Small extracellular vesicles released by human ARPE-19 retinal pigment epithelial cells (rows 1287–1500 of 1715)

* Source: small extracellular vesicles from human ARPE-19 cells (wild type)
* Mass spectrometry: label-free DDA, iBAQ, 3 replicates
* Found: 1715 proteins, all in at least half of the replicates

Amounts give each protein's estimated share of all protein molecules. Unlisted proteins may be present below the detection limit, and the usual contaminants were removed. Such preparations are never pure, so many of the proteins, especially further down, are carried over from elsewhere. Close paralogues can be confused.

symbol	accession	protein name	amount (ppm)	detected in	annotated in
PLXND1	Q9Y4D7	Plexin-D1	14	2/3	cell membrane and cell projection
TUBB2A/TUBB2B	Q13885	Tubulin beta-2A chain	14	3/3	cytoplasm and cytoskeleton
DYNC2H1	Q8NCM8	Cytoplasmic dynein 2 heavy chain 1	13	3/3	cytoplasm and cytoskeleton
GNPDA1	P46926	Glucosamine-6-phosphate deaminase 1	13	2/3	cytoplasm
CHP1	Q99653	Calcineurin B homologous protein 1	13	2/3	nucleus and cytoplasm
SEZ6L2	A0A087WYL5	Seizure 6-like protein 2	13	3/3	
CLN3	Q13286	Battenin	13	2/3	lysosome and late endosome
MVB12B	Q9H7P6	Multivesicular body subunit 12B	13	2/3	endosome and late endosome membrane
MEGF9	Q9H1U4	Multiple epidermal growth factor-like domains protein 9	13	2/3	membrane
HSPA4	P34932	Heat shock 70 kDa protein 4	13	3/3	cytoplasm
FAM177A1	Q8N128	Protein FAM177A1	13	3/3	
VPS35L	Q7Z3J2	VPS35 endosomal protein-sorting factor-like	13	3/3	membrane and endosome
SPECC1	Q5M775	Cytospin-B	13	3/3	nucleus and membrane
SHROOM3	Q8TF72	Protein Shroom3	13	3/3	cell junction and adherens junction
KLC1	Q07866	Kinesin light chain 1	13	3/3	cell projection and growth cone
PLOD3	O60568	Multifunctional procollagen lysine hydroxylase and glycosyltransferase LH3	13	3/3	rough endoplasmic reticulum and endoplasmic reticulum
GSPT1/GSPT2	P15170	Eukaryotic peptide chain release factor GTP-binding subunit ERF3A	13	3/3	
ABCC4	O15439	ATP-binding cassette sub-family C member 4	13	3/3	basolateral cell membrane and apical cell membrane
CCN1	O00622	CCN family member 1	13	3/3	secreted
HMGCS1	Q01581	Hydroxymethylglutaryl-CoA synthase, cytoplasmic	13	3/3	cytoplasm
PA2G4	Q9UQ80	Proliferation-associated protein 2G4	13	2/3	cytoplasm and nucleus
BLVRA	P53004	Biliverdin reductase A	13	3/3	cytoplasm and cytosol
HNRNPU	Q00839	Heterogeneous nuclear ribonucleoprotein U	13	3/3	nucleus and chromosome
DARS1	P14868	Aspartate--tRNA ligase, cytoplasmic	13	3/3	cytoplasm and cytosol
SLC22A5	O76082	Organic cation/carnitine transporter 2	13	2/3	cell membrane and apical cell membrane
INSR	P06213	Insulin receptor	13	3/3	cell membrane and late endosome
CDK5RAP3	Q96JB5	CDK5 regulatory subunit-associated protein 3	13	3/3	endoplasmic reticulum and cytoplasm
MEGF10	Q96KG7	Multiple epidermal growth factor-like domains protein 10	13	3/3	cell membrane and cell projection
ANLN	Q9NQW6	Anillin	13	3/3	nucleus and cytoplasm
ECM1	Q16610	Extracellular matrix protein 1	13	3/3	secreted and extracellular space
SCRN1	Q12765	Secernin-1	13	2/3	cytoplasm
TMEM214	Q6NUQ4	Transmembrane protein 214	12	3/3	endoplasmic reticulum
MTAP	Q13126	S-methyl-5'-thioadenosine phosphorylase	12	3/3	cytoplasm and nucleus
YIPF6	Q96EC8	Protein YIPF6	12	2/3	Golgi
KPNA2	P52292	Importin subunit alpha-1	12	2/3	cytoplasm and nucleus
KIF20A	O95235	Kinesin-like protein KIF20A	12	3/3	Golgi and cytoplasm
PTPN11	Q06124	Tyrosine-protein phosphatase non-receptor type 11	12	3/3	cytoplasm and nucleus
COMMD3	Q9UBI1	COMM domain-containing protein 3	12	2/3	cytoplasm and nucleus
GFPT1	Q06210	Glutamine--fructose-6-phosphate aminotransferase [isomerizing] 1	12	3/3	
MYH14	Q7Z406	Myosin-14	12	2/3	
EEF1B2	P24534	Elongation factor 1-beta	12	2/3	
PPME1	Q9Y570	Protein phosphatase methylesterase 1	12	3/3	
SEPTIN10	Q9P0V9	Septin-10	12	3/3	cytoplasm and cytoskeleton
PTER	Q96BW5	N-acetyltaurine hydrolase	12	2/3	cytoplasm and cytosol
GLIPR1	P48060	Glioma pathogenesis-related protein 1	12	2/3	membrane
PTPRF	P10586	Receptor-type tyrosine-protein phosphatase F	12	3/3	membrane
DSC2	Q02487	Desmocollin-2	12	3/3	cell membrane and cell junction
CAND1	Q86VP6	Cullin-associated NEDD8-dissociated protein 1	12	3/3	cytoplasm and nucleus
RGS20	O76081	Regulator of G-protein signaling 20	12	2/3	membrane and nucleus
IL1RAP	Q9NPH3	Interleukin-1 receptor accessory protein	12	3/3	cell membrane and secreted
VPS33B	Q9H267	Vacuolar protein sorting-associated protein 33B	12	2/3	late endosome membrane and lysosome
NAGK	Q9UJ70	N-acetyl-D-glucosamine kinase	12	2/3	
SORT1	Q99523	Sortilin	12	2/3	Golgi and endosome membrane
PKN2	Q16513	Serine/threonine-protein kinase N2	12	3/3	cytoplasm and nucleus
TOM1L2	Q6ZVM7	TOM1-like protein 2	11	2/3	
AHNAK2	Q8IVF2	Protein AHNAK2	11	3/3	nucleus
ROCK1	Q13464	Rho-associated protein kinase 1	11	3/3	cytoplasm and cytoskeleton
ADAMTS13	Q76LX8	A disintegrin and metalloproteinase with thrombospondin motifs 13	11	2/3	secreted
IPO7	O95373	Importin-7	11	3/3	cytoplasm and nucleus
CDH11	P55287	Cadherin-11	11	3/3	cell membrane
AP1B1	Q10567	AP-1 complex subunit beta-1	11	3/3	Golgi and cytoplasmic vesicle
KANK2	Q63ZY3	KN motif and ankyrin repeat domain-containing protein 2	11	3/3	cytoplasm and mitochondrion
AFG3L2	Q9Y4W6	Mitochondrial inner membrane m-AAA protease component AFG3L2	11	3/3	mitochondrion
BAMBI	Q13145	BMP and activin membrane-bound inhibitor homolog	11	3/3	membrane
LAP3	P28838	Cytosol aminopeptidase	11	2/3	cytoplasm
TCTN1	Q2MV58	Tectonic-1	11	2/3	cytoplasm and cytoskeleton
C1R	P00736	Complement C1r subcomponent	11	3/3	secreted and cell surface
MTOR	P42345	Serine/threonine-protein kinase mTOR	11	2/3	lysosome and endoplasmic reticulum
NSDHL	Q15738	Sterol-4-alpha-carboxylate 3-dehydrogenase, decarboxylating	11	3/3	endoplasmic reticulum and lipid droplet
RANGAP1	P46060	Ran GTPase-activating protein 1	11	2/3	cytoplasm and nucleus
ACP2	P11117	Lysosomal acid phosphatase	11	2/3	lysosome
ESYT1	Q9BSJ8	Extended synaptotagmin-1	11	3/3	endoplasmic reticulum and cell membrane
KRIT1	O00522	Krev interaction trapped protein 1	11	3/3	cytoplasm and cytoskeleton
SCPEP1	Q9HB40	Retinoid-inducible serine carboxypeptidase	11	2/3	secreted
GPX4	P36969	Phospholipid hydroperoxide glutathione peroxidase GPX4	11	3/3	mitochondrion and cytoplasm
GPR161	Q8N6U8	G-protein coupled receptor 161	11	2/3	cell projection and cilium membrane
PTPN1	P18031	Tyrosine-protein phosphatase non-receptor type 1	11	2/3	endoplasmic reticulum
HSPA13	P48723	Heat shock 70 kDa protein 13	11	2/3	microsome and endoplasmic reticulum
DNAJC10	Q8IXB1	DnaJ homolog subfamily C member 10	11	2/3	endoplasmic reticulum
EXTL2	Q9UBQ6	Exostosin-like 2	11	2/3	endoplasmic reticulum and secreted
AIFM2	Q9BRQ8	Ferroptosis suppressor protein 1	11	2/3	lipid droplet and cell membrane
PAK4	O96013	Serine/threonine-protein kinase PAK 4	11	2/3	cytoplasm
ARL15	Q9NXU5	ADP-ribosylation factor-like protein 15	11	2/3	
APLP1	P51693	Amyloid beta precursor like protein 1	11	2/3	cell membrane and cytoplasm
CRTAP	O75718	Cartilage-associated protein	10	3/3	secreted and extracellular space
PLD5	Q8N7P1	Inactive phospholipase D5	10	2/3	membrane
CPPED1	Q9BRF8	Serine/threonine-protein phosphatase CPPED1	10	2/3	cytoplasm
PTPRA	P18433	Receptor-type tyrosine-protein phosphatase alpha	10	3/3	cell membrane and cell junction
YARS1	P54577	Tyrosine--tRNA ligase, cytoplasmic	10	3/3	cytoplasm and nucleus
RAI14	Q9P0K7	Ankycorbin	10	3/3	cytoplasm and cytoskeleton
RCN2	Q14257	Reticulocalbin-2	10	2/3	endoplasmic reticulum
PTPRM	P28827	Receptor-type tyrosine-protein phosphatase mu	10	3/3	cell membrane
UNC13D	Q70J99	Protein unc-13 homolog D	10	3/3	cytoplasm and membrane
FSCN1	Q16658	Fascin	10	3/3	cytoplasm and cytosol
COMMD2	Q86X83	COMM domain-containing protein 2	10	2/3	cytoplasm
GRHPR	Q9UBQ7	Glyoxylate reductase/hydroxypyruvate reductase	10	2/3	
PDGFC	Q9NRA1	Platelet-derived growth factor C	10	2/3	cytoplasm and cytosol
LSR	Q86X29	Lipolysis-stimulated lipoprotein receptor	10	3/3	cell membrane and cell junction
DYSF	O75923	Dysferlin	10	3/3	cell membrane and sarcolemma
PRKCB	P05771	Protein kinase C beta type	10	3/3	cytoplasm and nucleus
SEC23IP	Q9Y6Y8	SEC23-interacting protein	10	3/3	cytoplasmic vesicle and copii-coated vesicle membrane
MFRP	Q9BY79	Membrane frizzled-related protein	10	2/3	apical cell membrane
ELOB	Q15370	Elongin-B	10	2/3	nucleus
IDUA	P35475	Alpha-L-iduronidase	10	3/3	lysosome
FZD6	O60353	Frizzled-6	10	3/3	membrane and cell membrane
MFSD10	Q14728	Major facilitator superfamily domain-containing protein 10	10	2/3	nucleus and cell membrane
TNPO1	Q92973	Transportin-1	10	3/3	cytoplasm and nucleus
ILVBL	A1L0T0	2-hydroxyacyl-CoA lyase 2	10	2/3	endoplasmic reticulum
CLCN3	P51790	H(+)/Cl(-) exchange transporter 3	10	3/3	early endosome membrane and late endosome membrane
AGRN	O00468	Agrin	9.9	3/3	secreted and extracellular space
COX4I1	P13073	Cytochrome c oxidase subunit 4 isoform 1, mitochondrial	9.8	2/3	mitochondrion
SH2D4A	Q9H788	SH2 domain-containing protein 4A	9.8	2/3	cytoplasm
PPP2CA/PPP2CB	P67775	Serine/threonine-protein phosphatase 2A catalytic subunit alpha isoform	9.7	2/3	cytoplasm and nucleus
SPR	P35270	Sepiapterin reductase	9.7	2/3	cytoplasm
RDH14	Q9HBH5	Retinol dehydrogenase 14	9.7	2/3	
GART	P22102	Trifunctional purine biosynthetic protein adenosine-3	9.7	3/3	
PALS2	Q9NZW5	Protein PALS2	9.7	2/3	membrane
EXOC6B	Q9Y2D4	Exocyst complex component 6B	9.7	2/3	
SRGAP2	O75044	SLIT-ROBO Rho GTPase-activating protein 2	9.6	2/3	cell membrane and cell projection
CHMP4C	Q96CF2	Charged multivesicular body protein 4c	9.6	2/3	cytoplasm and cytosol
ERO1A	Q96HE7	ERO1-like protein alpha	9.6	2/3	endoplasmic reticulum and Golgi
ECE1	P42892	Endothelin-converting enzyme 1	9.6	3/3	cell membrane
TEX2	Q8IWB9	Testis-expressed protein 2	9.6	2/3	endoplasmic reticulum and nucleus
PPL	O60437	Periplakin	9.6	3/3	cell junction and desmosome
USO1	O60763	General vesicular transport factor p115	9.5	3/3	cytoplasm and cytosol
DECR1	Q16698	2,4-dienoyl-CoA reductase [(3E)-enoyl-CoA-producing], mitochondrial	9.5	3/3	mitochondrion
PDCD1LG2	Q9BQ51	Programmed cell death 1 ligand 2	9.5	2/3	secreted and endomembrane system
STK11	Q15831	Serine/threonine-protein kinase STK11	9.4	3/3	nucleus and cytoplasm
PARD6B	Q9BYG5	Partitioning defective 6 homolog beta	9.4	2/3	cytoplasm and cell membrane
GSDME	O60443	Gasdermin-E	9.4	2/3	cell membrane and cytoplasm
SERPINB1	P30740	Leukocyte elastase inhibitor	9.4	2/3	secreted and cytoplasm
LAMC1	P11047	Laminin subunit gamma-1	9.3	3/3	secreted and extracellular space
SCCPDH	Q8NBX0	Saccharopine dehydrogenase-like oxidoreductase	9.3	2/3	
PHB1	P35232	Prohibitin 1	9.3	2/3	mitochondrion and nucleus
FBXL20	Q96IG2	F-box/LRR-repeat protein 20	9.3	3/3	cytoplasm
NUDC	Q9Y266	Nuclear migration protein nudC	9.3	3/3	cytoplasm and cytoskeleton
SYVN1	Q86TM6	E3 ubiquitin-protein ligase synoviolin	9.2	2/3	endoplasmic reticulum
TGFBR1	P36897	TGF-beta receptor type-1	9.2	2/3	cell membrane and cell junction
COPS4	Q9BT78	COP9 signalosome complex subunit 4	9.1	3/3	cytoplasm and nucleus
EMC1	Q8N766	ER membrane protein complex subunit 1	9.1	3/3	endoplasmic reticulum
GLA	P06280	Alpha-galactosidase A	9.1	2/3	lysosome
HP1BP3	Q5SSJ5	Heterochromatin protein 1-binding protein 3	9	2/3	nucleus and chromosome
LOXL2	Q9Y4K0	Lysyl oxidase homolog 2	9	2/3	secreted and extracellular space
PYGB	P11216	Glycogen phosphorylase, brain form	9	3/3	
WLS	Q5T9L3	Protein wntless homolog	8.9	2/3	Golgi and cytoplasmic vesicle membrane
NEO1	Q92859	Neogenin	8.9	3/3	cell membrane
PLPP4	Q5VZY2	Phospholipid phosphatase 4	8.9	2/3	membrane
XRCC6	P12956	X-ray repair cross-complementing protein 6	8.9	3/3	nucleus and chromosome
DLG3	Q92796	Disks large homolog 3	8.9	2/3	
RAB24	Q969Q5	Ras-related protein Rab-24	8.9	2/3	cytoplasm and cytosol
MYO6	Q9UM54	Unconventional myosin-VI	8.8	3/3	Golgi and nucleus
MCOLN1	Q9GZU1	Mucolipin-1	8.8	3/3	late endosome membrane and lysosome
CIT	O14578	Citron Rho-interacting kinase	8.8	3/3	cytoplasm
ARVCF	O00192	Splicing regulator ARVCF	8.8	3/3	cell junction and adherens junction
TENM4	Q6N022	Teneurin-4	8.7	3/3	cell membrane and cell projection
RTN3	O95197	Reticulon-3	8.7	2/3	endoplasmic reticulum and Golgi
GPR107	Q5VW38	Protein GPR107	8.7	2/3	cell membrane and Golgi
MDH2	P40926	Malate dehydrogenase, mitochondrial	8.7	2/3	mitochondrion
ATP6AP1	Q15904	V-type proton ATPase subunit S1	8.6	2/3	endoplasmic reticulum and cytoplasmic vesicle
HINT3	Q9NQE9	Adenosine 5'-monophosphoramidase HINT3	8.6	2/3	cytoplasm and nucleus
PIP4P2	Q8N4L2	Type 2 phosphatidylinositol 4,5-bisphosphate 4-phosphatase	8.6	3/3	late endosome membrane and lysosome
VDAC3	Q9Y277	Non-selective voltage-gated ion channel VDAC3	8.5	3/3	mitochondrion and membrane
ELMO2	Q96JJ3	Engulfment and cell motility protein 2	8.4	2/3	cytoplasm and cytosol
DNAH8	Q96JB1	Dynein axonemal heavy chain 8	8.4	3/3	cytoplasm and cytoskeleton
LBR	Q14739	Delta(14)-sterol reductase LBR	8.4	3/3	nucleus and endoplasmic reticulum
FARSB	Q9NSD9	Phenylalanine--tRNA ligase beta subunit	8.4	3/3	cytoplasm
SMPDL3B	Q92485	Acid sphingomyelinase-like phosphodiesterase 3b	8.3	2/3	secreted and cell membrane
FSTL1	Q12841	Follistatin-related protein 1	8.3	3/3	secreted
SNAP29	O95721	Synaptosomal-associated protein 29	8.3	2/3	cytoplasm and Golgi
ARHGEF2	Q92974	Rho guanine nucleotide exchange factor 2	8.2	2/3	cytoplasm and cytoskeleton
KCTD8	Q6ZWB6	BTB/POZ domain-containing protein KCTD8	8.2	3/3	presynaptic cell membrane and postsynaptic cell membrane
PGAP6	Q9HCN3	Post-GPI attachment to proteins factor 6	8.2	2/3	cell membrane and lysosome
ADAM17	P78536	Disintegrin and metalloproteinase domain-containing protein 17	8.1	3/3	cell membrane
EFCAB7	A8K855	EF-hand calcium-binding domain-containing protein 7	8.1	2/3	cell projection and cilium membrane
PLS1	Q14651	Plastin-1	8.1	2/3	cytoplasm and cell projection
UNC5B	Q8IZJ1	Netrin receptor UNC5B	8.1	3/3	cell membrane and membrane raft
STIM1	Q13586	Stromal interaction molecule 1	8	3/3	cell membrane and endoplasmic reticulum
UCHL3	P15374	Ubiquitin carboxyl-terminal hydrolase isozyme L3	8	2/3	cytoplasm
FYCO1	Q9BQS8	FYVE and coiled-coil domain-containing protein 1	8	3/3	cytoplasmic vesicle and autophagosome
PPP1R16A	Q96I34	Protein phosphatase 1 regulatory subunit 16A	8	2/3	cell membrane
GPR108	Q9NPR9	Protein GPR108	7.9	2/3	Golgi
SPTLC1	O15269	Serine palmitoyltransferase 1	7.9	2/3	endoplasmic reticulum
ABCE1	P61221	ATP-binding cassette sub-family E member 1	7.9	3/3	cytoplasm and mitochondrion
IPO5	O00410	Importin-5	7.8	3/3	cytoplasm and nucleus
PLEC	Q15149	Plectin	7.8	3/3	cytoplasm and cytoskeleton
GSN	P06396	Gelsolin	7.8	2/3	cytoplasm and cytoskeleton
PPP1R7	Q15435	Protein phosphatase 1 regulatory subunit 7	7.8	2/3	nucleus
GASK1B	Q6UWH4	Golgi-associated kinase 1B	7.7	2/3	Golgi
PSMD5	Q16401	26S proteasome non-ATPase regulatory subunit 5	7.7	3/3	
COL6A3	P12111	Collagen alpha-3(VI) chain	7.7	3/3	secreted and extracellular space
SGPL1	O95470	Sphingosine-1-phosphate lyase 1	7.7	2/3	endoplasmic reticulum
P3H1	Q32P28	Prolyl 3-hydroxylase 1	7.7	2/3	endoplasmic reticulum and secreted
EPHB2	P29323	Ephrin type-B receptor 2	7.6	3/3	cell membrane and cell projection
CDK1	P06493	Cyclin-dependent kinase 1	7.6	3/3	nucleus and cytoplasm
USP5	P45974	Ubiquitin carboxyl-terminal hydrolase 5	7.6	2/3	cytoplasm and stress granule
SIDT2	Q8NBJ9	SID1 transmembrane family member 2	7.6	2/3	lysosome and cell membrane
ASAH1	Q13510	Acid ceramidase	7.5	3/3	lysosome and secreted
ACAT1	P24752	Acetyl-CoA acetyltransferase, mitochondrial	7.5	2/3	mitochondrion
TBC1D5	Q92609	TBC1 domain family member 5	7.5	3/3	endosome membrane and cytoplasmic vesicle
TOR1B	O14657	Torsin-1B	7.5	2/3	endoplasmic reticulum and nucleus
KIAA0319L	Q8IZA0	Dyslexia-associated protein KIAA0319-like protein	7.4	3/3	cytoplasmic granule membrane and Golgi
MFSD1	Q9H3U5	Lysosomal dipeptide transporter MFSD1	7.4	2/3	lysosome
ATP11A	P98196	Phospholipid-transporting ATPase IH	7.4	3/3	cell membrane and early endosome
SEC24A	O95486	Protein transport protein Sec24A	7.4	2/3	cytoplasmic vesicle and copii-coated vesicle membrane
IMPA1	P29218	Inositol monophosphatase 1	7.4	2/3	cytoplasm
TMCO3	Q6UWJ1	Transmembrane and coiled-coil domain-containing protein 3	7.3	3/3	membrane
KIDINS220	Q9ULH0	Kinase D-interacting substrate of 220 kDa	7.3	3/3	membrane and late endosome
MYO1E	Q12965	Unconventional myosin-Ie	7.2	3/3	cytoplasm and cytoskeleton
CAPN7	Q9Y6W3	Calpain-7	7.2	3/3	nucleus
SLC25A24	Q6NUK1	Mitochondrial adenyl nucleotide antiporter SLC25A24	7.2	2/3	mitochondrion
PNPLA6	Q8IY17	Patatin-like phospholipase domain-containing protein 6	7.2	3/3	endoplasmic reticulum
DCUN1D3	Q8IWE4	DCN1-like protein 3	7.2	2/3	cell membrane and cytoplasm
B4GALT1	P15291	Beta-1,4-galactosyltransferase 1	7.1	2/3	Golgi and cell membrane
EPHA4	P54764	Ephrin type-A receptor 4	7.1	3/3	cell membrane and cell projection